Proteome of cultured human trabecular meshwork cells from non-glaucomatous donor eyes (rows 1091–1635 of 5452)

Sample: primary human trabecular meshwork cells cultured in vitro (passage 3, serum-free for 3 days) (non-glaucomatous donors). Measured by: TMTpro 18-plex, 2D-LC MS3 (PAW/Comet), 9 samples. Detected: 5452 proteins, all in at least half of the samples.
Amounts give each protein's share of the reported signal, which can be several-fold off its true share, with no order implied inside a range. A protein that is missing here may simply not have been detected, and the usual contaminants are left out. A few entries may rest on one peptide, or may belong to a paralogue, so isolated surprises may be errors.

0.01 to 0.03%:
* ABCF1 – ATP-binding cassette sub-family F member 1
* ABLIM1 – Actin-binding LIM protein 1
* ACAA1 – 3-ketoacyl-CoA thiolase, peroxisomal
* ACAD9 – Complex I assembly factor ACAD9, mitochondrial
* ACADS – Short-chain specific acyl-CoA dehydrogenase, mitochondrial
* ACIN1 – Apoptotic chromatin condensation inducer in the nucleus
* ACOT7 – Cytosolic acyl coenzyme A thioester hydrolase
* ACTR1A – Alpha-centractin
* ADD1 – Alpha-adducin
* ADD3 – Gamma-adducin
* ADH1B – All-trans-retinol dehydrogenase [NAD(+)] ADH1B
* ADK – Adenosine kinase
* ADSS2 – Adenylosuccinate synthetase isozyme 2
* AGL – Glycogen debranching enzyme
* AIMP2 – Aminoacyl tRNA synthase complex-interacting multifunctional protein 2
* AK4 – Adenylate kinase 4, mitochondrial
* AKR7A2 – Aflatoxin B1 aldehyde reductase member 2
* ALDOC – Fructose-bisphosphate aldolase C
* ALG5 – Dolichyl-phosphate beta-glucosyltransferase
* ALYREF – THO complex subunit 4
* ANKFY1 – Rabankyrin-5
* ANO6 – Anoctamin-6
* ANP32B – Acidic leucine-rich nuclear phosphoprotein 32 family member B
* AP2S1 – AP-2 complex subunit sigma
* API5 – Apoptosis inhibitor 5
* ARFIP1 – Arfaptin-1
* ARL1 – ADP-ribosylation factor-like protein 1
* ARMCX1 – Armadillo repeat-containing X-linked protein 1
* ARMCX2 – Armadillo repeat-containing X-linked protein 2
* ARPC5L – Actin-related protein 2/3 complex subunit 5-like protein
* ARSB – Arylsulfatase B
* ASAH1 – Acid ceramidase
* ASS1 – Argininosuccinate synthase
* ATL1 – Atlastin-1
* ATP1B1 – Sodium/potassium-transporting ATPase subunit beta-1
* ATP2C1 – Calcium-transporting ATPase type 2C member 1
* ATP5IF1 – ATPase inhibitor, mitochondrial
* ATP6V0D1 – V-type proton ATPase subunit d 1
* ATP6V1D – V-type proton ATPase subunit D
* ATP6V1H – V-type proton ATPase subunit H
* BDH2 – Dehydrogenase/reductase SDR family member 6
* BGN – Biglycan
* BLVRB – Flavin reductase (NADPH)
* BPNT2 – Golgi-resident adenosine 3',5'-bisphosphate 3'-phosphatase
* BTF3 – Transcription factor BTF3
* CAPNS1 – Calpain small subunit 1
* CAV2 – Caveolin-2
* CBX3 – Chromobox protein homolog 3
* CCDC47 – PAT complex subunit CCDC47
* CCDC80 – Coiled-coil domain-containing protein 80
* CD276 – CD276 antigen
* CD47 – Leukocyte surface antigen CD47
* CD55 – Complement decay-accelerating factor
* CDC37 – Hsp90 co-chaperone Cdc37
* CDC5L – Cell division cycle 5-like protein
* CEMIP – Cell migration-inducing and hyaluronan-binding protein
* CHI3L1 – Chitinase-3-like protein 1
* CHMP4B – Charged multivesicular body protein 4b
* CLINT1 – Clathrin interactor 1
* CLPTM1 – Putative lipid scramblase CLPTM1
* CLPX – ATP-dependent clpX-like chaperone, mitochondrial
* CLU – Clusterin
* CMAS – N-acylneuraminate cytidylyltransferase
* CNOT1 – CCR4-NOT transcription complex subunit 1
* CNTN1 – Contactin-1
* COL14A1 – Collagen alpha-1(XIV) chain
* COL18A1 – Collagen alpha-1(XVIII) chain
* COL1A1 – Collagen alpha-1(I) chain
* COL3A1 – Collagen alpha-1(III) chain
* COL4A2 – Collagen alpha-2(IV) chain
* COPS2 – COP9 signalosome complex subunit 2
* CORO2B – Coronin-2B
* COX5A – Cytochrome c oxidase subunit 5A, mitochondrial
* COX5B – Cytochrome c oxidase subunit 5B, mitochondrial
* CPNE1 – Copine-1
* CSNK2A1 – Casein kinase II subunit alpha
* CSNK2A2 – Casein kinase II subunit alpha'
* CTBP1 – C-terminal-binding protein 1
* CTSK – Cathepsin K
* CUL3 – Cullin-3
* CYB5B – Cytochrome b5 type B
* DAB2 – Disabled homolog 2
* DAG1 – Dystroglycan 1
* DAP3 – Small ribosomal subunit protein mS29
* DARS2 – Aspartate--tRNA ligase, mitochondrial
* DBT – Lipoamide acyltransferase component of branched-chain alpha-keto acid dehydrogenase complex, mitochondrial
* DCN – Decorin
* DDT – D-dopachrome decarboxylase
* DDX21 – Nucleolar RNA helicase 2
* DDX23 – Probable ATP-dependent RNA helicase DDX23
* DDX24 – ATP-dependent RNA helicase DDX24
* DEK – Protein DEK
* DHRS4 – Dehydrogenase/reductase SDR family member 4
* DHRS7 – Dehydrogenase/reductase SDR family member 7
* DHX29 – ATP-dependent RNA helicase DHX29
* DHX30 – ATP-dependent RNA helicase DHX30
* DIAPH1 – Protein diaphanous homolog 1
* DNAH10 – Dynein axonemal heavy chain 10
* DNAJA2 – DnaJ homolog subfamily A member 2
* DNAJB1 – DnaJ homolog subfamily B member 1
* DNAJB11 – DnaJ homolog subfamily B member 11
* DNAJC10 – DnaJ homolog subfamily C member 10
* DNAJC11 – DnaJ homolog subfamily C member 11
* DNAJC3 – DnaJ homolog subfamily C member 3
* DNAJC8 – DnaJ homolog subfamily C member 8
* DNM2 – Dynamin-2
* DOCK5 – Dedicator of cytokinesis protein 5
* DPP3 – Dipeptidyl peptidase 3
* DPP7 – Dipeptidyl peptidase 2
* DTX3L – E3 ubiquitin-protein ligase DTX3L
* DTYMK – Thymidylate kinase
* DYNC1LI2 – Cytoplasmic dynein 1 light intermediate chain 2
* DYNLL1 – Dynein light chain 1, cytoplasmic
* EEF1E1 – Eukaryotic translation elongation factor 1 epsilon-1
* EGFR – Epidermal growth factor receptor
* EIF1AX – Eukaryotic translation initiation factor 1A, X-chromosomal
* EIF2A – Eukaryotic translation initiation factor 2A
* EIF2AK2 – Interferon-induced, double-stranded RNA-activated protein kinase
* EIF2B1 – Translation initiation factor eIF2B subunit alpha
* EIF2S2 – Eukaryotic translation initiation factor 2 subunit 2
* EIF3F – Eukaryotic translation initiation factor 3 subunit F
* EIF3G – Eukaryotic translation initiation factor 3 subunit G
* EIF3H – Eukaryotic translation initiation factor 3 subunit H
* EIF4B – Eukaryotic translation initiation factor 4B
* EIF4H – Eukaryotic translation initiation factor 4H
* EIF5 – Eukaryotic translation initiation factor 5
* EMD – Emerin
* ENAH – Protein enabled homolog
* ENG – Endoglin
* ENO2 – Gamma-enolase
* EOGT – EGF domain-specific O-linked N-acetylglucosamine transferase
* EPS8 – Epidermal growth factor receptor kinase substrate 8
* ERAP1 – Endoplasmic reticulum aminopeptidase 1
* ERGIC1 – Endoplasmic reticulum-Golgi intermediate compartment protein 1
* ERLIN1 – Erlin-1
* ETFDH – Electron transfer flavoprotein-ubiquinone oxidoreductase, mitochondrial
* ETHE1 – Persulfide dioxygenase ETHE1, mitochondrial
* EXOC5 – Exocyst complex component 5
* EXOC8 – Exocyst complex component 8
* FABP3 – Fatty acid-binding protein, heart
* FABP5 – Fatty acid-binding protein 5
* FADS2 – Acyl-CoA 6-desaturase
* FAM114A1 – Protein NOXP20
* FAM3C – Protein FAM3C
* FAM98A – Protein FAM98A
* FARSA – Phenylalanine--tRNA ligase alpha subunit
* FBN1 – Fibrillin-1
* FBXO7 – F-box only protein 7
* FIS1 – Mitochondrial fission 1 protein
* FKBP4 – Peptidyl-prolyl cis-trans isomerase FKBP4
* FSTL1 – Follistatin-related protein 1
* FUBP1 – Far upstream element-binding protein 1
* GALNT1 – Polypeptide N-acetylgalactosaminyltransferase 1
* GBP2 – Guanylate-binding protein 2
* GDI1 – Rab GDP dissociation inhibitor alpha
* GFM1 – Elongation factor G, mitochondrial
* GLOD4 – Glyoxalase domain-containing protein 4
* GLRX3 – Glutaredoxin-3
* GM2A – Ganglioside GM2 activator
* GNA13 – Guanine nucleotide-binding protein subunit alpha-13
* GNB2 – Guanine nucleotide-binding protein G(I)/G(S)/G(T) subunit beta-2
* GNPDA1 – Glucosamine-6-phosphate deaminase 1
* GOLGA4 – Golgin subfamily A member 4
* GOT1 – Aspartate aminotransferase, cytoplasmic
* GPC4 – Glypican-4
* GPS1 – COP9 signalosome complex subunit 1
* GPX8 – Probable glutathione peroxidase 8
* GRPEL1 – GrpE protein homolog 1, mitochondrial
* GSR – Glutathione reductase, mitochondrial
* GSTM3 – Glutathione S-transferase Mu 3
* GSTM4 – Glutathione S-transferase Mu 4
* GYG1 – Glycogenin-1
* H1-0 – Histone H1.0
* H1-4 – Histone H1.4
* H3C15 – Histone H3.2
* H6PD – GDH/6PGL endoplasmic bifunctional protein
* HACD3 – Very-long-chain (3R)-3-hydroxyacyl-CoA dehydratase 3
* HCFC1 – Host cell factor 1
* HERC4 – Probable E3 ubiquitin-protein ligase HERC4
* HINT1 – Adenosine 5'-monophosphoramidase HINT1
* HLA-A – HLA class I histocompatibility antigen, A alpha chain
* HMGN2 – Non-histone chromosomal protein HMG-17
* HMOX2 – Heme oxygenase 2
* HNRNPF – Heterogeneous nuclear ribonucleoprotein F
* HNRNPH1 – Heterogeneous nuclear ribonucleoprotein H
* HPRT1 – Hypoxanthine-guanine phosphoribosyltransferase
* HSD17B11 – Estradiol 17-beta-dehydrogenase 11
* ILVBL – 2-hydroxyacyl-CoA lyase 2
* IST1 – IST1 homolog
* ITGA4 – Integrin alpha-4
* ITPR3 – Inositol 1,4,5-trisphosphate-gated calcium channel ITPR3
* KCTD12 – BTB/POZ domain-containing protein KCTD12
* KIAA1217 – Sickle tail protein homolog
* KIAA1671 – Uncharacterized protein KIAA1671
* LACTB – Serine beta-lactamase-like protein LACTB, mitochondrial
* LACTB2 – Endoribonuclease LACTB2
* LAMA4 – Laminin subunit alpha-4
* LARP1 – La-related protein 1
* LEMD2 – LEM domain-containing protein 2
* LMF2 – Lipase maturation factor 2
* LNPK – Endoplasmic reticulum junction formation protein lunapark
* LOXL2 – Lysyl oxidase homolog 2
* M6PR – Cation-dependent mannose-6-phosphate receptor
* MAN2B1 – Lysosomal alpha-mannosidase
* MARCKS – Myristoylated alanine-rich C-kinase substrate
* MCCC1 – Methylcrotonoyl-CoA carboxylase subunit alpha, mitochondrial
* MECP2 – Methyl-CpG-binding protein 2
* MESD – LRP chaperone MESD
* METAP2 – Methionine aminopeptidase 2
* MIA3 – Transport and Golgi organization protein 1 homolog
* MICOS13 – MICOS complex subunit MIC13
* MPC2 – Mitochondrial pyruvate carrier 2
* MRPL13 – Large ribosomal subunit protein uL13m
* MRPL3 – Large ribosomal subunit protein uL3m
* MRPL37 – Large ribosomal subunit protein mL37
* MRPL4 – Large ribosomal subunit protein uL4m
* MRPL44 – Large ribosomal subunit protein mL44
* MTCH2 – Mitochondrial carrier homolog 2
* MTHFD1L – Monofunctional C1-tetrahydrofolate synthase, mitochondrial
* NAA15 – N-alpha-acetyltransferase 15, NatA auxiliary subunit
* NACA – Nascent polypeptide-associated complex subunit alpha, muscle-specific form
* NAPG – Gamma-soluble NSF attachment protein
* NBAS – NBAS subunit of NRZ tethering complex
* NCSTN – Nicastrin
* NDUFA8 – NADH dehydrogenase [ubiquinone] 1 alpha subcomplex subunit 8
* NDUFB10 – NADH dehydrogenase [ubiquinone] 1 beta subcomplex subunit 10
* NDUFB9 – NADH dehydrogenase [ubiquinone] 1 beta subcomplex subunit 9
* NDUFC2 – NADH dehydrogenase [ubiquinone] 1 subunit C2
* NDUFS3 – NADH dehydrogenase [ubiquinone] iron-sulfur protein 3, mitochondrial
* NID2 – Nidogen-2
* NMT1 – Glycylpeptide N-tetradecanoyltransferase 1
* NNMT – Nicotinamide N-methyltransferase
* NOC3L – Nucleolar complex protein 3 homolog
* NOP2 – 28S rRNA (cytosine(4447)-C(5))-methyltransferase
* NPLOC4 – Nuclear protein localization protein 4 homolog
* NRDC – Nardilysin
* NRP2 – Neuropilin-2
* NSUN2 – RNA cytosine C(5)-methyltransferase NSUN2
* NUCB1 – Nucleobindin-1
* NUDC – Nuclear migration protein nudC
* NUP133 – Nuclear pore complex protein Nup133
* NUP214 – Nuclear pore complex protein Nup214
* NUP98 – Nuclear pore complex protein Nup98-Nup96
* NUTF2 – Nuclear transport factor 2
* OCIAD2 – OCIA domain-containing protein 2
* OSBPL8 – Oxysterol-binding protein-related protein 8
* OSBPL9 – Oxysterol-binding protein-related protein 9
* OTUB1 – Ubiquitin thioesterase OTUB1
* PACSIN3 – Protein kinase C and casein kinase substrate in neurons protein 3
* PAK2 – Serine/threonine-protein kinase PAK 2
* PALS2 – Protein PALS2
* PBXIP1 – Pre-B-cell leukemia transcription factor-interacting protein 1
* PCK2 – Phosphoenolpyruvate carboxykinase [GTP], mitochondrial
* PDAP1 – 28 kDa heat- and acid-stable phosphoprotein
* PEPD – Xaa-Pro dipeptidase
* PFDN6 – Prefoldin subunit 6
* PGM3 – Phosphoacetylglucosamine mutase
* PGRMC1 – Membrane-associated progesterone receptor component 1
* PGRMC2 – Membrane-associated progesterone receptor component 2
* PHPT1 – 14 kDa phosphohistidine phosphatase
* PI4K2A – Phosphatidylinositol 4-kinase type 2-alpha
* PLBD2 – Putative phospholipase B-like 2
* PLD3 – 5'-3' exonuclease PLD3
* PLP2 – Proteolipid protein 2
* PLPP3 – Phospholipid phosphatase 3
* PMPCB – Mitochondrial-processing peptidase subunit beta
* PNP – Purine nucleoside phosphorylase
* PNPLA6 – Patatin-like phospholipase domain-containing protein 6
* POFUT1 – GDP-fucose protein O-fucosyltransferase 1
* POFUT2 – GDP-fucose protein O-fucosyltransferase 2
* PPIC – Peptidyl-prolyl cis-trans isomerase C
* PPIF – Peptidyl-prolyl cis-trans isomerase F, mitochondrial
* PPP1R18 – Phostensin
* PRAF2 – PRA1 family protein 2
* PREP – Prolyl endopeptidase
* PRKAA1 – 5'-AMP-activated protein kinase catalytic subunit alpha-1
* PRKACA – cAMP-dependent protein kinase catalytic subunit alpha
* PRKAG1 – 5'-AMP-activated protein kinase subunit gamma-1
* PRMT5 – Protein arginine N-methyltransferase 5
* PRPF31 – U4/U6 small nuclear ribonucleoprotein Prp31
* PRPF6 – Pre-mRNA-processing factor 6
* PRRC2C – Protein PRRC2C
* PSAT1 – Phosphoserine aminotransferase
* PSIP1 – PC4 and SFRS1-interacting protein
* PSMB1 – Proteasome subunit beta type-1
* PSMB3 – Proteasome subunit beta type-3
* PSMB4 – Proteasome subunit beta type-4
* PSMB6 – Proteasome subunit beta type-6
* PSMD5 – 26S proteasome non-ATPase regulatory subunit 5
* PSME2 – Proteasome activator complex subunit 2
* PTCD3 – Small ribosomal subunit protein mS39
* PTRH2 – Peptidyl-tRNA hydrolase 2, mitochondrial
* PUF60 – Poly(U)-binding-splicing factor PUF60
* PURA – Transcriptional activator protein Pur-alpha
* PYCR2 – Pyrroline-5-carboxylate reductase 2
* QPRT – Nicotinate-nucleotide pyrophosphorylase [carboxylating]
* RAB21 – Ras-related protein Rab-21
* RAB23 – Ras-related protein Rab-23
* RAB32 – Ras-related protein Rab-32
* RAB34 – Ras-related protein Rab-34
* RAB3B – Ras-related protein Rab-3B
* RAB3GAP1 – Rab3 GTPase-activating protein catalytic subunit
* RAB3GAP2 – Rab3 GTPase-activating protein non-catalytic subunit
* RABEP1 – Rab GTPase-binding effector protein 1
* RAD50 – DNA repair protein RAD50
* RALA – Ras-related protein Ral-A
* RANBP1 – Ran-specific GTPase-activating protein
* RBM25 – RNA-binding protein 25
* RBM3 – RNA-binding protein 3
* RBM39 – RNA-binding protein 39
* RCN3 – Reticulocalbin-3
* RFTN1 – Raftlin
* RHEB – GTP-binding protein Rheb
* RHOG – Rho-related GTP-binding protein RhoG
* RND3 – Rho-related GTP-binding protein RhoE
* RNF213 – E3 ubiquitin-protein ligase RNF213
* RNMT – mRNA cap guanine-N(7) methyltransferase
* ROCK1 – Rho-associated protein kinase 1
* ROCK2 – Rho-associated protein kinase 2
* RP2 – Protein XRP2
* RPA1 – Replication protein A 70 kDa DNA-binding subunit
* RPL36 – Large ribosomal subunit protein eL36
* RPL37A – Large ribosomal subunit protein eL43
* RPLP2 – Large ribosomal subunit protein P2
* RPS25 – Small ribosomal subunit protein eS25
* RRAGA – Ras-related GTP-binding protein A
* RRAGC – Ras-related GTP-binding protein C
* RRAS2 – Ras-related protein R-Ras2
* RTN3 – Reticulon-3
* RUFY1 – RUN and FYVE domain-containing protein 1
* RUSF1 – RUS family member 1
* S100A11 – Protein S100-A11
* S100A8 – Protein S100-A8
* S100A9 – Protein S100-A9
* SAP18 – Histone deacetylase complex subunit SAP18
* SARNP – SAP domain-containing ribonucleoprotein
* SCAMP3 – Secretory carrier-associated membrane protein 3
* SCCPDH – Saccharopine dehydrogenase-like oxidoreductase
* SCYL1 – N-terminal kinase-like protein
* SDHC – Succinate dehydrogenase cytochrome b560 subunit, mitochondrial
* SEC13 – Protein SEC13 homolog
* SEC23IP – SEC23-interacting protein
* SEC61B – Protein transport protein Sec61 subunit beta
* SEC62 – Translocation protein SEC62
* SELENBP1 – Methanethiol oxidase
* SEPTIN10 – Septin-10
* SERPINB1 – Leukocyte elastase inhibitor
* SERPINB9 – Serpin B9
* SERPINE1 – Plasminogen activator inhibitor 1
* SET – Protein SET
* SF1 – Splicing factor 1
* SFXN1 – Sideroflexin-1
* SFXN3 – Sideroflexin-3
* SH3PXD2B – SH3 and PX domain-containing protein 2B
* SHC1 – SHC-transforming protein 1
* SLC38A2 – Sodium-coupled neutral amino acid symporter 2
* SLIRP – SRA stem-loop-interacting RNA-binding protein, mitochondrial
* SMC1A – Structural maintenance of chromosomes protein 1A
* SMU1 – WD40 repeat-containing protein SMU1
* SNX5 – Sorting nexin-5
* SNX9 – Sorting nexin-9
* SORBS3 – Vinexin
* SPATA20 – Spermatogenesis-associated protein 20
* SPRYD4 – SPRY domain-containing protein 4
* SPTLC1 – Serine palmitoyltransferase 1
* SRP14 – Signal recognition particle 14 kDa protein
* SRPRB – Signal recognition particle receptor subunit beta
* SRSF3 – Serine/arginine-rich splicing factor 3
* SSR4 – Translocon-associated protein subunit delta
* STAT6 – Signal transducer and activator of transcription 6
* STUB1 – E3 ubiquitin-protein ligase CHIP
* STX7 – Syntaxin-7
* SUGT1 – Protein SGT1 homolog
* SUMF2 – Inactive C-alpha-formylglycine-generating enzyme 2
* SUN2 – SUN domain-containing protein 2
* SUPT16H – FACT complex subunit SPT16
* TAF15 – TATA-binding protein-associated factor 2N
* TAPBP – Tapasin
* TBCA – Tubulin-specific chaperone A
* TCOF1 – Treacle protein
* TEX264 – Testis-expressed protein 264
* TFG – Protein TFG
* TJP2 – Tight junction protein 2
* TLN2 – Talin-2
* TM9SF2 – Transmembrane 9 superfamily member 2
* TM9SF4 – Transmembrane 9 superfamily member 4
* TMEM214 – Transmembrane protein 214
* TMOD3 – Tropomodulin-3
* TMPO – Lamina-associated polypeptide 2, isoform alpha
* TMT1A – Thiol S-methyltransferase TMT1A
* TMTC3 – Protein O-mannosyl-transferase TMTC3
* TMX1 – Thioredoxin-related transmembrane protein 1
* TNC – Tenascin
* TNKS1BP1 – 182 kDa tankyrase-1-binding protein
* TNS3 – Tensin-3
* TOP1 – DNA topoisomerase 1
* TOP2B – DNA topoisomerase 2-beta
* TPP1 – Tripeptidyl-peptidase 1
* TRA2B – Transformer-2 protein homolog beta
* TRIM25 – E3 ubiquitin/ISG15 ligase TRIM25
* TRIO – Triple functional domain protein
* TRMT10C – tRNA methyltransferase 10 homolog C
* TST – Thiosulfate sulfurtransferase
* TUBA1C – Tubulin alpha-1C chain
* TUBB2A – Tubulin beta-2A chain
* UBE2I – SUMO-conjugating enzyme UBC9
* UBE2K – Ubiquitin-conjugating enzyme E2 K
* UBTF – Nucleolar transcription factor 1
* UGGT2 – UDP-glucose:glycoprotein glucosyltransferase 2
* UMPS – Uridine 5'-monophosphate synthase
* UQCRQ – Cytochrome b-c1 complex subunit 8
* USP7 – Ubiquitin carboxyl-terminal hydrolase 7
* VAC14 – Protein VAC14 homolog
* VPS16 – Vacuolar protein sorting-associated protein 16 homolog
* VPS18 – Vacuolar protein sorting-associated protein 18 homolog
* VPS29 – Vacuolar protein sorting-associated protein 29
* VPS35L – VPS35 endosomal protein-sorting factor-like
* VPS41 – Vacuolar protein sorting-associated protein 41 homolog
* WASHC5 – WASH complex subunit 5
* WDFY1 – WD repeat and FYVE domain-containing protein 1
* XPO7 – Exportin-7
* YIPF5 – Protein YIPF5
* ZC3HAV1 – Zinc finger CCCH-type antiviral protein 1

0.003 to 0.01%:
* ABCF2 – ATP-binding cassette sub-family F member 2
* ACOT13 – Acyl-coenzyme A thioesterase 13
* ACOX1 – Peroxisomal acyl-coenzyme A oxidase 1
* ACP2 – Lysosomal acid phosphatase
* ADAM17 – Disintegrin and metalloproteinase domain-containing protein 17
* ADAM9 – Disintegrin and metalloproteinase domain-containing protein 9
* ADRM1 – Proteasomal ubiquitin receptor ADRM1
* AGK – Acylglycerol kinase, mitochondrial
* AHCYL1 – S-adenosylhomocysteine hydrolase-like protein 1
* AHSA1 – Activator of 90 kDa heat shock protein ATPase homolog 1
* AKR1C3 – Aldo-keto reductase family 1 member C3
* AP1M1 – AP-1 complex subunit mu-1
* AP3M1 – AP-3 complex subunit mu-1
* ARMCX3 – Armadillo repeat-containing X-linked protein 3
* ARSA – Arylsulfatase A
* ASAP1 – Arf-GAP with SH3 domain, ANK repeat and PH domain-containing protein 1
* ATP5MJ – ATP synthase F(0) complex subunit j, mitochondrial
* BAG3 – BAG family molecular chaperone regulator 3
* BCAM – Basal cell adhesion molecule
* BCAP29 – B-cell receptor-associated protein 29
* CAP2 – Adenylyl cyclase-associated protein 2
* CCDC6 – Coiled-coil domain-containing protein 6
* CISD2 – CDGSH iron-sulfur domain-containing protein 2
* CLIP1 – CAP-Gly domain-containing linker protein 1
* COL8A1 – Collagen alpha-1(VIII) chain
* CUL1 – Cullin-1
* DECR2 – Peroxisomal 2,4-dienoyl-CoA reductase [(3E)-enoyl-CoA-producing]
* DGKA – Diacylglycerol kinase alpha
* DNAJC5 – DnaJ homolog subfamily C member 5
* DPM1 – Dolichol-phosphate mannosyltransferase subunit 1
* EDC4 – Enhancer of mRNA-decapping protein 4
* EIF4A2 – Eukaryotic initiation factor 4A-II
* EPB41 – Protein 4.1
* EPS15 – Epidermal growth factor receptor substrate 15
* ERAP2 – Endoplasmic reticulum aminopeptidase 2
* EXOC1 – Exocyst complex component 1
* EXOC3 – Exocyst complex component 3
* FAF2 – FAS-associated factor 2
* FKBP8 – Peptidyl-prolyl cis-trans isomerase FKBP8
* FLRT2 – Leucine-rich repeat transmembrane protein FLRT2
* G3BP2 – Ras GTPase-activating protein-binding protein 2
* GGH – Gamma-glutamyl hydrolase
* GMPS – GMP synthase [glutamine-hydrolyzing]
* GRB2 – Growth factor receptor-bound protein 2
* GTPBP4 – GTP-binding protein 4
* H1-2 – Histone H1.2
* HDGF – Hepatoma-derived growth factor
* HEBP1 – Heme-binding protein 1
* IDE – Insulin-degrading enzyme
* IDI1 – Isopentenyl-diphosphate Delta-isomerase 1
* ITGA1 – Integrin alpha-1
* ITPA – Inosine triphosphate pyrophosphatase
* MAGED2 – Melanoma-associated antigen D2
* MFN2 – Mitofusin-2
* MGLL – Monoglyceride lipase
* MICOS10 – MICOS complex subunit MIC10
* MICU1 – Calcium uptake protein 1, mitochondrial
* MOSPD2 – Motile sperm domain-containing protein 2
* MRPL15 – Large ribosomal subunit protein uL15m
* MRPL19 – Large ribosomal subunit protein bL19m
* MRPL45 – Large ribosomal subunit protein mL45
* MRPL9 – Large ribosomal subunit protein bL9m
* MRPS7 – Small ribosomal subunit protein uS7m
* MTOR – Serine/threonine-protein kinase mTOR
* MX1 – Interferon-induced GTP-binding protein Mx1
* MYL9 – Myosin regulatory light polypeptide 9
* NAA50 – N-alpha-acetyltransferase 50
* NCLN – BOS complex subunit NCLN
* NDUFA4 – Cytochrome c oxidase subunit NDUFA4
* NDUFB5 – NADH dehydrogenase [ubiquinone] 1 beta subcomplex subunit 5, mitochondrial
* NDUFV2 – NADH dehydrogenase [ubiquinone] flavoprotein 2, mitochondrial
* NECTIN2 – Nectin-2
* NLN – Neurolysin, mitochondrial
* NUP153 – Nuclear pore complex protein Nup153
* PALMD – Palmdelphin
* PCBP2 – Poly(rC)-binding protein 2
* PEA15 – Astrocytic phosphoprotein PEA-15
* PFN2 – Profilin-2
* PGLS – 6-phosphogluconolactonase
* PIEZO1 – Piezo-type mechanosensitive ion channel component 1
* PKD2 – Polycystin-2
* PNPT1 – Polyribonucleotide nucleotidyltransferase 1, mitochondrial
* PRKCA – Protein kinase C alpha type
* PRP4K – Serine/threonine-protein kinase PRP4 homolog
* PSMD4 – 26S proteasome non-ATPase regulatory subunit 4
* PXN – Paxillin
* QDPR – Dihydropteridine reductase
* RAE1 – mRNA export factor RAE1
* RDH11 – Retinol dehydrogenase 11
* REXO2 – Oligoribonuclease, mitochondrial
* RMDN3 – Regulator of microtubule dynamics protein 3
* RPL29 – Large ribosomal subunit protein eL29
* RPS21 – Small ribosomal subunit protein eS21
* RPS27L – Ribosomal protein eS27-like
* SART3 – Spliceosome associated factor 3, U4/U6 recycling protein
* SCGB1D1 – Secretoglobin family 1D member 1
* SCPEP1 – Retinoid-inducible serine carboxypeptidase
* SF3B6 – Splicing factor 3B subunit 6
* SLC25A20 – Mitochondrial carnitine/acylcarnitine carrier protein
* SMS – Spermine synthase
* SNU13 – NHP2-like protein 1
* SPAG9 – C-Jun-amino-terminal kinase-interacting protein 4
* SRSF5 – Serine/arginine-rich splicing factor 5
* STAU1 – Double-stranded RNA-binding protein Staufen homolog 1
* SUB1 – Activated RNA polymerase II transcriptional coactivator p15
* SULF1 – Extracellular sulfatase Sulf-1
* TAGLN3 – Transgelin-3
* TBC1D15 – TBC1 domain family member 15
* TBL2 – Transducin beta-like protein 2
* TBRG4 – FAST kinase domain-containing protein 4
* TGFBI – Transforming growth factor-beta-induced protein ig-h3
* THBS2 – Thrombospondin-2
* THOC2 – THO complex subunit 2
* TJP1 – Tight junction protein 1
* TMED5 – Transmembrane emp24 domain-containing protein 5
* TRIP6 – Thyroid receptor-interacting protein 6
* TSN – Translin
* TTN – Titin
* UAP1 – UDP-N-acetylhexosamine pyrophosphorylase
* UQCRFS1 – Cytochrome b-c1 complex subunit Rieske, mitochondrial
* VBP1 – Prefoldin subunit 3
* WASHC4 – WASH complex subunit 4